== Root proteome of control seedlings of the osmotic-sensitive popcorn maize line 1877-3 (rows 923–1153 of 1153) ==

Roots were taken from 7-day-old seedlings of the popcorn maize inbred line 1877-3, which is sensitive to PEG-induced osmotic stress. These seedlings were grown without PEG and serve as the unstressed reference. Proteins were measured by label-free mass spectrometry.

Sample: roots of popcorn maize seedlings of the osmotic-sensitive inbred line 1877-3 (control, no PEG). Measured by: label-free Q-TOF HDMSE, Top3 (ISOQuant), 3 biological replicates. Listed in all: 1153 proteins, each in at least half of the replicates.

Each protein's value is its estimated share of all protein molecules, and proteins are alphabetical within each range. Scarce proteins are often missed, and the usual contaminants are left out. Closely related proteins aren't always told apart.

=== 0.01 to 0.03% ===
Symbol,Protein
A0A1D6MTX4,ABC transporter domain-containing protein
A0A804LR56,Serine hydroxymethyltransferase
A0A804NSS0,40S ribosomal protein S8
A0A804NWX6,Short-chain type dehydrogenase/reductase
A0A804P6I5,Dolichyl-diphosphooligosaccharide--protein glycosyltransferase subunit 1
A0A804PQV7,S-acyltransferase
A0A804Q2W1,14-3-3 domain-containing protein
A0A804QR12,ER membrane protein complex subunit 1
A0A804R324,4-coumarate--CoA ligase
A0A804R940,Protein-serine/threonine kinase
AO1,Indole-3-acetaldehyde oxidase
CGTb,Glycosyltransferase
CHIB,Endochitinase B
GS1-5,Glutamine synthetase root isozyme 5
HSP70,Heat shock 70 kDa protein
KWL1,Kiwellin-1
LOC100037775,acetyl-CoA carboxylase
LOC100191248,Chaperonin
LOC100191263,NAD(P)-binding Rossmann-fold superfamily protein
LOC100191322,Electron transfer flavoprotein subunit alpha
LOC100191400,Eukaryotic aspartyl protease family protein
LOC100191520,Mitochondrial-processing peptidase subunit beta mitochondrial
LOC100191657,Isocitrate dehydrogenase
LOC100192060,Blue fluorescent1
LOC100192462,Aspartyl protease AED3
LOC100192743,Large ribosomal subunit protein uL5 C-terminal domain-containing protein
LOC100192757,homogentisate 1_2-dioxygenase
LOC100193158,Ras-related protein RABA1f
LOC100193244,Pyruvate kinase
LOC100193636,Acetyl-CoA carboxylase
LOC100216722,L-3-cyanoalanine synthase
LOC100217011,Peroxidase
LOC100272258,Alpha/beta hydrolase fold-3 domain-containing protein
LOC100272422,Cleavage and polyadenylation specificity factor (CPSF) A subunit protein
LOC100272563,methenyltetrahydrofolate cyclohydrolase
LOC100272618,Aldose 1-epimerase
LOC100272814,Glycosyltransferase
LOC100273032,26S protease regulatory subunit 8 homolog B
LOC100273104,Peroxidase
LOC100273137,Protein MEMO1
LOC100273146,ABC transporter I family member 6 chloroplastic
LOC100273435,diaminopimelate epimerase
LOC100273610,Eukaryotic translation initiation factor 3 subunit D
LOC100273860,Glutaredoxin-dependent peroxiredoxin
LOC100273945,AAA+ ATPase domain-containing protein
LOC100273952,Peptidase C1A papain C-terminal domain-containing protein
LOC100273989,Peroxidase
LOC100274442,ADP/ATP translocase
LOC100274470,phosphopyruvate hydratase
LOC100274481,GH18 domain-containing protein
LOC100274532,Lecithin-cholesterol acyltransferase-like 1
LOC100279253,aspartate--tRNA ligase
LOC100279332,Aminomethyltransferase
LOC100279506,OSJNBb0091E11.19-like protein
LOC100279878,UDP-N-acetylglucosamine diphosphorylase 2
LOC100280189,2-isopropylmalate synthase
LOC100280285,Pectinesterase
LOC100280344,Agmatine deiminase
LOC100280650,Cupin family protein
LOC100281129,Large ribosomal subunit protein eL28
LOC100281538,Long-chain-fatty-acid--CoA ligase
LOC100281588,Purple acid phosphatase
LOC100282031,peptidylprolyl isomerase
LOC100282047,Xyloglucan endotransglucosylase/hydrolase
LOC100282116,Haloacid dehalogenase-like hydrolase domain-containing protein Sgpp
LOC100282283,Putative acetyl-CoA acetyltransferase cytosolic 2
LOC100282446,Elongation factor 1-gamma 2
LOC100282838,Peptidase M24 domain-containing protein
LOC100282890,ABC transporter G family member 5
LOC100282986,Multiple organellar RNA editing factor 8 chloroplastic/mitochondrial
LOC100283140,14-3-3 domain-containing protein
LOC100283153,Enoyl-CoA hydratase 1_ peroxisomal
LOC100283215,14-3-3 domain-containing protein
LOC100283280,phosphopyruvate hydratase
LOC100283354,Prolyl carboxypeptidase like protein
LOC100283364,60S ribosomal protein L22-2
LOC100283397,threonine synthase
LOC100283733,Xaa-Pro dipeptidase
LOC100283974,40S ribosomal protein S2
LOC100284092,Actin-7
LOC100284499,Phospho-2-dehydro-3-deoxyheptonate aldolase
LOC100284513,Estradiol 17-beta-dehydrogenase 8
LOC100285134,Xyloglucan endotransglucosylase/hydrolase
LOC100285374,Heat shock 70 kDa protein
LOC100285412,Dynamin-related protein 5A
LOC100285568,4-coumarate--CoA ligase
LOC100285670,Activator of 90 kDa heat shock protein ATPase
LOC100285758,peptidylprolyl isomerase
LOC100285865,Large ribosomal subunit protein eL20 domain-containing protein
LOC100304311,Zn-dependent exopeptidase superfamily protein
LOC100304417,FAS1 domain-containing protein
LOC100381466,Putative elongation factor 1-gamma 2
LOC100381785,RNA helicase
LOC100382060,Vesicle-fusing ATPase
LOC100382178,RRM domain-containing protein
LOC100382372,Isovaleryl-CoA dehydrogenase mitochondrial
LOC100382424,Acyl-coenzyme A oxidase
LOC100382679,Outer envelope pore protein 24A chloroplastic
LOC100383248,RNA helicase
LOC100383306,ubiquitinyl hydrolase 1
LOC100383470,Monocopper oxidase-like protein SKU5
LOC100383827,ubiquitinyl hydrolase 1
LOC100383931,Dynamin-related protein 3A
LOC100384763,Carbohydrate-binding-like fold
LOC100422791,Nascent polypeptide-associated complex subunit beta
LOC100501486,Malic enzyme
LOC100501808,Aspartyl protease family protein 2
LOC100501905,Alpha-xylosidase 1
LOC100502035,Polyadenylate-binding protein
LOC100502201,60S ribosomal protein L30-2
LOC100502339,Fibronectin type III-like domain-containing protein
LOC100857099,Guanine-nucleotide-exchange protein
LOC101027224,Aspartyl protease AED1
LOC101060998,phosphomevalonate kinase
LOC103625882,beta-glucosidase
LOC103628870,Peptidase M16C associated domain-containing protein
LOC103630457,GroES-like zinc-binding alcohol dehydrogenase family protein
LOC103630633,ATP-dependent 6-phosphofructokinase
LOC103633515,Protein transport protein SEC31 homolog B
LOC103635138,H(+)-exporting diphosphatase
LOC103635254,Peroxidase
LOC103635691,Malic enzyme
LOC103637845,C2 domain-containing protein
LOC103645585,TOG domain-containing protein
LOC103647708,Aconitate hydratase
LOC103647867,Ras-related protein RABH1e
LOC541703,beta-glucosidase
LOC541781,Acetyltransferase component of pyruvate dehydrogenase complex
LOC541901,isopentenyl-diphosphate Delta-isomerase
LOC541986,Glutathione reductase
LOC542072,Glucose-1-phosphate adenylyltransferase
LOC542172,GTP-binding protein SAR1A
LOC542319,acetyl-CoA carboxylase
LOC542324,Beta-fructofuranosidase
LOC542476,L-ascorbate peroxidase
LOC542656,Bifunctional protein FolD 4 chloroplastic
LOC542712,Fe2OG dioxygenase domain-containing protein
OBAP1A,Oil body-associated protein 1A
PER70,Peroxidase 70
PHB2,Prohibitin
Q9FQA3,Glutathione transferase GST 23
rf2b,Aldehyde dehydrogenase2
ZEAMMB73_Zm00001d002880,3-isopropylmalate dehydrogenase
ZEAMMB73_Zm00001d005902,Protein transport protein SEC23
ZEAMMB73_Zm00001d006796,NAD(P)-binding Rossmann-fold superfamily protein
ZEAMMB73_Zm00001d008725,RNA helicase
ZEAMMB73_Zm00001d009140,Peroxidase
ZEAMMB73_Zm00001d009774,Nucleoside diphosphate kinase
ZEAMMB73_Zm00001d011242,Porin1
ZEAMMB73_Zm00001d016640,TUDOR-SN protein 1
ZEAMMB73_Zm00001d017139,Hydroxymethylbutenyl diphosphate synthase1
ZEAMMB73_Zm00001d018965,Xylanase inhibitor protein 1
ZEAMMB73_Zm00001d023243,2-isopropylmalate synthase
ZEAMMB73_Zm00001d024037,Beta-glucosidase2
ZEAMMB73_Zm00001d024382,Xyloglucan endotransglucosylase/hydrolase
ZEAMMB73_Zm00001d027326,Actin-related protein 4
ZEAMMB73_Zm00001d029087,Sucrose synthase
ZEAMMB73_Zm00001d033055,4-coumarate--CoA ligase
ZEAMMB73_Zm00001d033286,Phenylalanine ammonia-lyase
ZEAMMB73_Zm00001d035095,Calmodulin
ZEAMMB73_Zm00001d036328,oxoglutarate dehydrogenase (succinyl-transferring)
ZEAMMB73_Zm00001d036608,alpha-glucosidase
ZEAMMB73_Zm00001d040399,Peroxidase
ZEAMMB73_Zm00001d042022,Peroxidase
ZEAMMB73_Zm00001d043674,cytidine deaminase
ZEAMMB73_Zm00001d043795,glutathione transferase
ZEAMMB73_Zm00001d044103,adenylate kinase
ZEAMMB73_Zm00001d044271,Protein ROOT HAIR DEFECTIVE 3 homolog
ZEAMMB73_Zm00001d044467,50S ribosomal protein L34
ZEAMMB73_Zm00001d047500,Large ribosomal subunit protein eL22
ZEAMMB73_Zm00001d052651,Xyloglucan endotransglucosylase/hydrolase
ZEAMMB73_Zm00001d053232,26S proteasome non-ATPase regulatory subunit 3 homolog A
Zlp,Zeamatin

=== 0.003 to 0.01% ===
Gene or accession,Protein name
A0A804LN93,Expansin-B4
A0A804LU79,Purple acid phosphatase Fn3-like domain-containing protein
A0A804ML65,prolyl aminopeptidase
A0A804N0N0,40S ribosomal protein S8
A0A804NMP5,fructose-bisphosphate aldolase
A0A804P6R5,Methylenetetrahydrofolate reductase
A0A804RMN9,ATP synthase subunit beta
ASN1,Asparagine synthetase [glutamine-hydrolyzing]
CCOAOMT2,Caffeoyl-CoA O-methyltransferase 2
glucA,Beta-1_3-glucanase
IPP,inorganic diphosphatase
LOC100170238,tryptophan synthase
LOC100191430,FAS1 domain-containing protein
LOC100191627,ATP synthase delta chain
LOC100192580,Eukaryotic translation initiation factor 3 subunit G
LOC100192900,Dihydrolipoamide acetyltransferase component of pyruvate dehydrogenase complex
LOC100193672,60S ribosomal protein L35a-3
LOC100194385,Xylose isomerase
LOC100272900,Malate dehydrogenase
LOC100273168,3-oxoacyl-[acyl-carrier-protein] reductase
LOC100276695,Osmotin-like protein OSM34
LOC100277106,DUF642 domain-containing protein
LOC100279149,alanine transaminase
LOC100280265,Phospholipase D
LOC100280481,Lactoylglutathione lyase
LOC100282083,tRNA-binding domain-containing protein
LOC100282568,adenine phosphoribosyltransferase
LOC100282752,glucose-6-phosphate 1-epimerase
LOC100282813,Alpha-soluble NSF attachment protein
LOC100283908,Alpha-amylase
LOC100284598,Malic enzyme
LOC100285725,ABA-responsive protein
LOC100382459,Peroxidase 73
LOC103634611,phosphoglycerate mutase (2_3-diphosphoglycerate-independent)
LOC103646667,Tr-type G domain-containing protein
LOC103651512,ATP-grasp domain-containing protein
LOC541803,cellulose synthase (UDP-forming)
LOC542088,Peptidase A1 domain-containing protein
LOC542382,Globulin-2
LOC606444,4-hydroxyphenylpyruvate dioxygenase
ZEAMMB73_Zm00001d002585,proline--tRNA ligase
ZEAMMB73_Zm00001d011213,Protein ROOT HAIR DEFECTIVE 3 homolog
ZEAMMB73_Zm00001d012027,Dynamin-related protein 3A
ZEAMMB73_Zm00001d023682,ABC transporter F family member 1
ZEAMMB73_Zm00001d031599,Proteasome subunit beta
ZEAMMB73_Zm00001d039221,Nucleoside diphosphate kinase
ZEAMMB73_Zm00001d041556,Importin subunit beta-1
ZEAMMB73_Zm00001d041656,Jasmonate-induced protein

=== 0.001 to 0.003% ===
Gene or accession,Name
LOC100037824,Insect resistance3
LOC100193826,hydroxyacylglutathione hydrolase
LOC100284551,Glutamate decarboxylase
LOC100284795,Beta-expansin 1a
LOC100381583,RNA helicase
LOC103649684,cytochrome-b5 reductase
LOC103653431,Cell division cycle protein 48
LOC542522,Alpha-amylase
P19656,Non-specific lipid-transfer protein
ZEAMMB73_Zm00001d025413,40S ribosomal protein S10-1